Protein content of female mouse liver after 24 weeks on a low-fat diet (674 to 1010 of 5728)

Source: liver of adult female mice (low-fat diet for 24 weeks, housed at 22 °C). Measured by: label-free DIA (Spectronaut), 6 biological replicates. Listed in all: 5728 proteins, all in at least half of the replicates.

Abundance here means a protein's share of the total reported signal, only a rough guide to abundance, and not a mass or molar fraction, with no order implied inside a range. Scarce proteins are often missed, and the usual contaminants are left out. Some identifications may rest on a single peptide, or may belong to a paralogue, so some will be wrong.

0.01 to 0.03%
gene	protein
Aadat	Kynurenine/alpha-aminoadipate aminotransferase, mitochondrial
Aars1	Alanine--tRNA ligase, cytoplasmic
Abcb11	Bile salt export pump
Acaca	Acetyl-CoA carboxylase 1
Acad8	Isobutyryl-CoA dehydrogenase, mitochondrial
Acad9	Complex I assembly factor ACAD9, mitochondrial
Acot4	Peroxisomal succinyl-coenzyme A thioesterase
Acsm5	Acyl-coenzyme A synthetase ACSM5, mitochondrial
Acss3	Acyl-CoA synthetase short-chain family member 3, mitochondrial
Actn1	Alpha-actinin-1
Actr3	Actin-related protein 3
Acy3	N-acyl-aromatic-L-amino acid amidohydrolase (carboxylate-forming)
Agpat2	1-acyl-sn-glycerol-3-phosphate acyltransferase beta
Ahsg	Alpha-2-HS-glycoprotein
Akr1b7	Aldo-keto reductase family 1 member B7
Aldoa	Fructose-bisphosphate aldolase A
Anxa4	Annexin A4
Anxa7	Annexin A7
Aox2	Aldehyde oxidase 2
Ap2b1	AP-2 complex subunit beta
Apaf1	Apoptotic protease-activating factor 1
Apeh	Acylamino-acid-releasing enzyme
Apoh	Beta-2-glycoprotein 1
Aprt	Adenine phosphoribosyltransferase
Arf4	ADP-ribosylation factor 4
Arf6	ADP-ribosylation factor 6
Arhgdia	Rho GDP-dissociation inhibitor 1
Arhgef19	Rho guanine nucleotide exchange factor 19
Arpc4	Actin-related protein 2/3 complex subunit 4
Arpc5	Actin-related protein 2/3 complex subunit 5
As3mt	Arsenite methyltransferase
Asap2	Arf-GAP with SH3 domain, ANK repeat and PH domain-containing protein 2
Atad3a	ATPase family AAA domain-containing protein 3A
Atox1	Copper transport protein ATOX1
Atp1b1	Sodium/potassium-transporting ATPase subunit beta-1
Atp2a2	Sarcoplasmic/endoplasmic reticulum calcium ATPase 2
Atp5me	ATP synthase F(0) complex subunit e, mitochondrial
Atp5mg	ATP synthase F(0) complex subunit g, mitochondrial
Atp5mj	ATP synthase F(0) complex subunit j, mitochondrial
Atp5mk	ATP synthase F(0) complex subunit k, mitochondrial
Bcap31	B-cell receptor-associated protein 31
Bckdhb	2-oxoisovalerate dehydrogenase subunit beta, mitochondrial
Bpnt1	3'(2'),5'-bisphosphate nucleotidase 1
Btf3l4	Transcription factor BTF3 homolog 4
Ca5a	Carbonic anhydrase 5A, mitochondrial
Cand1	Cullin-associated NEDD8-dissociated protein 1
Cap1	Adenylyl cyclase-associated protein 1
Capza2	F-actin-capping protein subunit alpha-2
Capzb	F-actin-capping protein subunit beta
Ccnd3	G1/S-specific cyclin-D3
Cct2	T-complex protein 1 subunit beta
Cct5	T-complex protein 1 subunit epsilon
Cct6a	T-complex protein 1 subunit zeta
Cd36	Platelet glycoprotein 4
Cenpv	Centromere protein V
Cept1	Choline/ethanolaminephosphotransferase 1
Ces1e	Carboxylesterase 1E
Ces2e	Pyrethroid hydrolase Ces2e
Chchd3	MICOS complex subunit Mic19
Cisd1	CDGSH iron-sulfur domain-containing protein 1
Cltb	Clathrin light chain B
Clybl	Citramalyl-CoA lyase, mitochondrial
Cnpy2	Protein canopy homolog 2
Col2a1	Collagen alpha-1(II) chain
Col6a1	Collagen alpha-1(VI) chain
Col6a2	Collagen alpha-2(VI) chain
Copa	Coatomer subunit alpha
Copb1	Coatomer subunit beta
Coq8a	Atypical kinase COQ8A, mitochondrial
Coq9	Ubiquinone biosynthesis protein COQ9, mitochondrial
Cotl1	Coactosin-like protein
Cox6b1	Cytochrome c oxidase subunit 6B1
Cox7a2	Cytochrome c oxidase subunit 7A2, mitochondrial
Cpox	Oxygen-dependent coproporphyrinogen-III oxidase, mitochondrial
Crot	Peroxisomal carnitine O-octanoyltransferase
Csad	Cysteine sulfinic acid decarboxylase
Csnk2a2	Casein kinase II subunit alpha'
Ctnna1	Catenin alpha-1
Ctsb	Cathepsin B
Cyp2c37	Cytochrome P450 2C37
Cyp2j5	Cytochrome P450 2J5
Dad1	Dolichyl-diphosphooligosaccharide--protein glycosyltransferase subunit DAD1
Dcxr	L-xylulose reductase
Ddb1	DNA damage-binding protein 1
Ddx3x	ATP-dependent RNA helicase DDX3X
Ddx49	Probable ATP-dependent RNA helicase DDX49
Ddx5	Probable ATP-dependent RNA helicase DDX5
Dhfr	Dihydrofolate reductase
Dixdc1	Dixin
Dnaja1	DnaJ homolog subfamily A member 1
Dnaja2	DnaJ homolog subfamily A member 2
Dnpep	Aspartyl aminopeptidase
Dpp4	Dipeptidyl peptidase 4
Dpysl3	Dihydropyrimidinase-related protein 3
Dstn	Destrin
Dynll1	Dynein light chain 1, cytoplasmic
Echdc1	Ethylmalonyl-CoA decarboxylase
Echdc2	Enoyl-CoA hydratase domain-containing protein 2, mitochondrial
Echdc3	Enoyl-CoA hydratase domain-containing protein 3, mitochondrial
Eci2	Enoyl-CoA delta isomerase 2
Eif2s1	Eukaryotic translation initiation factor 2 subunit 1
Eif3a	Eukaryotic translation initiation factor 3 subunit A
Eif3l	Eukaryotic translation initiation factor 3 subunit L
Eif4b	Eukaryotic translation initiation factor 4B
Eif4h	Eukaryotic translation initiation factor 4H
Entpd5	Ectonucleoside triphosphate diphosphohydrolase 5
Eprs1	Bifunctional glutamate/proline--tRNA ligase
F2	Prothrombin
Fabp2	Fatty acid-binding protein, intestinal
Fabp4	Fatty acid-binding protein, adipocyte
Fahd1	Oxaloacetate tautomerase FAHD1, mitochondrial
Fbh1	F-box DNA helicase 1
Fdps	Farnesyl pyrophosphate synthase
Fech	Ferrochelatase, mitochondrial
Fgg	Fibrinogen gamma chain
Fggy	FGGY carbohydrate kinase domain-containing protein
Fkbp4	Peptidyl-prolyl cis-trans isomerase FKBP4
Flnb	Filamin-B
Galk1	Galactokinase
Galm	Galactose mutarotase
Gamt	Guanidinoacetate N-methyltransferase
Gclc	Glutamate--cysteine ligase catalytic subunit
Gclm	Glutamate--cysteine ligase regulatory subunit
Gcsh	Glycine cleavage system H protein, mitochondrial
Gjb1	Gap junction beta-1 protein
Gk	Glycerol kinase
Glod4	Glyoxalase domain-containing protein 4
Glrx	Glutaredoxin-1
Glrx3	Glutaredoxin-3
Glrx5	Glutaredoxin-related protein 5, mitochondrial
Glyat	Glycine N-acyltransferase
Glyctk	Glycerate kinase
Gnai1	Guanine nucleotide-binding protein G(i) subunit alpha-1
Gpd2	Glycerol-3-phosphate dehydrogenase, mitochondrial
Grpel1	GrpE protein homolog 1, mitochondrial
Gsr	Glutathione reductase, mitochondrial
Gss	Glutathione synthetase
Gsta4	Glutathione S-transferase A4
Gstt2	Glutathione S-transferase theta-2
Gtf2h4	General transcription factor IIH subunit 4
H2-K1	H-2 class I histocompatibility antigen, K-B alpha chain
Hacd3	Very-long-chain (3R)-3-hydroxyacyl-CoA dehydratase 3
Hagh	Hydroxyacylglutathione hydrolase, mitochondrial
Hdgf	Hepatoma-derived growth factor
Hdhd3	Haloacid dehalogenase-like hydrolase domain-containing protein 3
Hibch	3-hydroxyisobutyryl-CoA hydrolase, mitochondrial
Hint1	Adenosine 5'-monophosphoramidase HINT1
Hmgb1	High mobility group protein B1
Hnrnpa3	Heterogeneous nuclear ribonucleoprotein A3
Hnrnpc	Heterogeneous nuclear ribonucleoproteins C1/C2
Hnrnph1	Heterogeneous nuclear ribonucleoprotein H
Hnrnpl	Heterogeneous nuclear ribonucleoprotein L
Hnrnpm	Heterogeneous nuclear ribonucleoprotein M
Hp	Haptoglobin
Hsd17b11	Estradiol 17-beta-dehydrogenase 11
Hsd17b2	Estradiol 17-beta-dehydrogenase 2
Hsd17b8	(3R)-3-hydroxyacyl-CoA dehydrogenase
Hsd3b5	NADPH-dependent 3-keto-steroid reductase Hsd3b5
Hsdl2	Hydroxysteroid dehydrogenase-like protein 2
Hspa4	Heat shock 70 kDa protein 4
Htatip2	Protein HTATIP2
Hyou1	Hypoxia up-regulated protein 1
Ide	Insulin-degrading enzyme
Idh3g	Isocitrate dehydrogenase [NAD] subunit gamma 1, mitochondrial
Ido2	Indoleamine 2,3-dioxygenase 2
Iigp1	Interferon-inducible GTPase 1
Inpp4a	Inositol polyphosphate-4-phosphatase type I A
Irak3	Interleukin-1 receptor-associated kinase 3
Isoc1	Isochorismatase domain-containing protein 1
Ivd	Isovaleryl-CoA dehydrogenase, mitochondrial
Iyd	Iodotyrosine deiodinase 1
Khsrp	Far upstream element-binding protein 2
Kif27	Kinesin-like protein KIF27
Kng1	Kininogen-1
Lamb2	Laminin subunit beta-2
Ldhb	L-lactate dehydrogenase B chain
Ldhd	Probable D-lactate dehydrogenase, mitochondrial
Lman2	Vesicular integral-membrane protein VIP36
Lmna	Prelamin-A/C
Lmnb1	Lamin-B1
Lonp1	Lon protease homolog, mitochondrial
Lrpap1	Alpha-2-macroglobulin receptor-associated protein
Lrpprc	Leucine-rich PPR motif-containing protein, mitochondrial
Lta4h	Leukotriene A-4 hydrolase
Lypla1	Acyl-protein thioesterase 1
Macrod1	ADP-ribose glycohydrolase MACROD1
Macroh2a1	Core histone macro-H2A.1
Mccc1	Methylcrotonoyl-CoA carboxylase subunit alpha, mitochondrial
Mmut	Methylmalonyl-CoA mutase, mitochondrial
Mocs3	Adenylyltransferase and sulfurtransferase MOCS3
Mpst	3-mercaptopyruvate sulfurtransferase
Mtarc1	Mitochondrial amidoxime-reducing component 1
Mtx1	Metaxin-1
Mvp	Major vault protein
Myh10	Myosin-10
Myl12b	Myosin regulatory light chain 12B
Naca	Nascent polypeptide-associated complex subunit alpha, muscle-specific form
Nadk2	NAD kinase 2, mitochondrial
Nampt	Nicotinamide phosphoribosyltransferase
Naxe	NAD(P)H-hydrate epimerase
Ndufa10	NADH dehydrogenase [ubiquinone] 1 alpha subcomplex subunit 10, mitochondrial
Ndufa12	NADH dehydrogenase [ubiquinone] 1 alpha subcomplex subunit 12
Ndufa13	NADH dehydrogenase [ubiquinone] 1 alpha subcomplex subunit 13
Ndufa2	NADH dehydrogenase [ubiquinone] 1 alpha subcomplex subunit 2
Ndufa5	NADH dehydrogenase [ubiquinone] 1 alpha subcomplex subunit 5
Ndufa7	NADH dehydrogenase [ubiquinone] 1 alpha subcomplex subunit 7
Ndufa8	NADH dehydrogenase [ubiquinone] 1 alpha subcomplex subunit 8
Ndufa9	NADH dehydrogenase [ubiquinone] 1 alpha subcomplex subunit 9, mitochondrial
Ndufab1	Acyl carrier protein, mitochondrial
Ndufb3	NADH dehydrogenase [ubiquinone] 1 beta subcomplex subunit 3
Ndufb5	NADH dehydrogenase [ubiquinone] 1 beta subcomplex subunit 5, mitochondrial
Ndufb6	NADH dehydrogenase [ubiquinone] 1 beta subcomplex subunit 6
Ndufs5	NADH dehydrogenase [ubiquinone] iron-sulfur protein 5
Ndufs8	NADH dehydrogenase [ubiquinone] iron-sulfur protein 8, mitochondrial
Nherf1	Na(+)/H(+) exchange regulatory cofactor NHE-RF1
Nit1	Deaminated glutathione amidase
Npm1	Nucleophosmin
Nudt7	Peroxisomal coenzyme A diphosphatase NUDT7
Nup37	Nucleoporin Nup37
Ociad1	OCIA domain-containing protein 1
Oplah	5-oxoprolinase
P01864	Ig gamma-2A chain C region secreted form
Pctp	Phosphatidylcholine transfer protein
Pdia5	Protein disulfide-isomerase A5
Pdlim1	PDZ and LIM domain protein 1
Pdxk	Pyridoxal kinase
Pdzk1	Na(+)/H(+) exchange regulatory cofactor NHE-RF3
Pgls	6-phosphogluconolactonase
Pikfyve	1-phosphatidylinositol 3-phosphate 5-kinase
Pm20d1	N-fatty-acyl-amino acid synthase/hydrolase PM20D1
Pmm2	Phosphomannomutase 2
Ppfia2	Liprin-alpha-2
Ppic	Peptidyl-prolyl cis-trans isomerase C
Ppif	Peptidyl-prolyl cis-trans isomerase F, mitochondrial
Ppp2r1a	Serine/threonine-protein phosphatase 2A 65 kDa regulatory subunit A alpha isoform
Prodh2	Hydroxyproline dehydrogenase
Prps1	Ribose-phosphate pyrophosphokinase 1
Psma1	Proteasome subunit alpha type-1
Psma3	Proteasome subunit alpha type-3
Psma6	Proteasome subunit alpha type-6
Psmb2	Proteasome subunit beta type-2
Psmb4	Proteasome subunit beta type-4
Psmb8	Proteasome subunit beta type-8
Psmc1	26S proteasome regulatory subunit 4
Psmc3	26S proteasome regulatory subunit 6A
Psmc4	26S proteasome regulatory subunit 6B
Psmc5	26S proteasome regulatory subunit 8
Psmc6	26S proteasome regulatory subunit 10B
Psmd1	26S proteasome non-ATPase regulatory subunit 1
Psmd11	26S proteasome non-ATPase regulatory subunit 11
Psmd13	26S proteasome non-ATPase regulatory subunit 13
Psmd4	26S proteasome non-ATPase regulatory subunit 4
Psmd6	26S proteasome non-ATPase regulatory subunit 6
Psmd7	26S proteasome non-ATPase regulatory subunit 7
Psmd8	26S proteasome non-ATPase regulatory subunit 8
Psme2	Proteasome activator complex subunit 2
Ptbp1	Polypyrimidine tract-binding protein 1
Ptgr2	Prostaglandin reductase 2
Ptgr3	Prostaglandin reductase-3
Pura	Transcriptional activator protein Pur-alpha
Purb	Transcriptional regulator protein Pur-beta
Pxmp2	Peroxisomal membrane protein 2
Rab14	Ras-related protein Rab-14
Rab18	Ras-related protein Rab-18
Rab21	Ras-related protein Rab-21
Rad23a	UV excision repair protein RAD23 homolog A
Rad23b	UV excision repair protein RAD23 homolog B
Rgl1	Ral guanine nucleotide dissociation stimulator-like 1
Rhoa	Transforming protein RhoA
Rin2	Ras and Rab interactor 2
Rmdn3	Regulator of microtubule dynamics protein 3
Rnf123	E3 ubiquitin-protein ligase RNF123
Rpl22	Large ribosomal subunit protein eL22
Rpl39	Large ribosomal subunit protein eL39
Rplp2	Large ribosomal subunit protein P2
Rps27l	Small ribosomal subunit protein eS27-like
Rps28	Small ribosomal subunit protein eS28
Sacm1l	Phosphatidylinositol-3-phosphatase SAC1
Sar1a	Small COPII coat GTPase SAR1A
Sar1b	Small COPII coat GTPase SAR1B
Scly	Selenocysteine lyase
Sdhc	Succinate dehydrogenase cytochrome b560 subunit, mitochondrial
Sec14l4	SEC14-like protein 4
Sec24a	Protein transport protein Sec24A
Serpina1b	Alpha-1-antitrypsin 1-2
Serpinb6	Serpin B6
Sfxn3	Sideroflexin-3
Shpk	Sedoheptulokinase
Skp1	S-phase kinase-associated protein 1
Slc10a1	Hepatic sodium/bile acid cotransporter
Slc16a7	Monocarboxylate transporter 2
Slc2a2	Solute carrier family 2, facilitated glucose transporter member 2
Slc38a3	Sodium-coupled neutral amino acid transporter 3
Spcs2	Signal peptidase complex subunit 2
Sptan1	Spectrin alpha chain, non-erythrocytic 1
Srsf2	Serine/arginine-rich splicing factor 2
Srsf3	Serine/arginine-rich splicing factor 3
Srsf7	Serine/arginine-rich splicing factor 7
Ssr1	Translocon-associated protein subunit alpha
Ssr4	Translocon-associated protein subunit delta
St13	Hsc70-interacting protein
Stbd1	Starch-binding domain-containing protein 1
Stt3a	Dolichyl-diphosphooligosaccharide--protein glycosyltransferase subunit STT3A
Stt3b	Dolichyl-diphosphooligosaccharide--protein glycosyltransferase subunit STT3B
Tagln3	Transgelin-3
Tars1	Threonine--tRNA ligase 1, cytoplasmic
Tcp1	T-complex protein 1 subunit alpha
Thnsl2	Threonine synthase-like 2
Tln1	Talin-1
Tmed2	Transmembrane emp24 domain-containing protein 2
Tmed5	Transmembrane emp24 domain-containing protein 5
Tmed9	Transmembrane emp24 domain-containing protein 9
Tmem14c	Transmembrane protein 14C
Tmem205	Transmembrane protein 205
Tomm70	Mitochondrial import receptor subunit TOM70
Trap1	Heat shock protein 75 kDa, mitochondrial
Trip10	Cdc42-interacting protein 4
Ttc38	Tetratricopeptide repeat protein 38
Tubb5	Tubulin beta-5 chain
Txndc5	Thioredoxin domain-containing protein 5
Txnrd1	Thioredoxin reductase 1, cytoplasmic
Ube2d2	Ubiquitin-conjugating enzyme E2 D2
Ube2v1	Ubiquitin-conjugating enzyme E2 variant 1
Ugt1a6	UDP-glucuronosyltransferase 1A6
Uqcrb	Cytochrome b-c1 complex subunit 7
Uqcrq	Cytochrome b-c1 complex subunit 8
Usp5	Ubiquitin carboxyl-terminal hydrolase 5
Vapa	Vesicle-associated membrane protein-associated protein A
Vapb	Vesicle-associated membrane protein-associated protein B
Vcl	Vinculin
Vdac2	Non-selective voltage-gated ion channel VDAC2
Vwa8	von Willebrand factor A domain-containing protein 8
Xdh	Xanthine dehydrogenase/oxidase
Ywhab	14-3-3 protein beta/alpha
Ywhae	14-3-3 protein epsilon
Znf654	Zinc finger protein 654
Znf804a	Zinc finger protein 804A